# Macaca mulatta NCAN Neurocan core protein [H9FQA9]

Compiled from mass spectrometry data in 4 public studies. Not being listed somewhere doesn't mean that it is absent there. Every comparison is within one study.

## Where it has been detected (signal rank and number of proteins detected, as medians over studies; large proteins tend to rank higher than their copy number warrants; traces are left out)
- hippocampus — #160 of 5800 (1 study)
- supramarginal gyrus — #310 of 6200 (1 study)
- frontal pole — #360 of 6000 (1 study)
- superior temporal gyrus — #400 of 6000 (1 study)
- cerebrospinal fluid — #150 of 750 (1 study)
- hypothalamus — #640 of 6100 (1 study)
- entorhinal cortex — #510 of 1300 (1 study)

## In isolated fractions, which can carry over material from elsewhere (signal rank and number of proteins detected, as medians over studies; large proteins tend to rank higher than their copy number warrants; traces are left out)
- prefrontal cortex, heat-stable fraction — #280 of 1200 (1 study)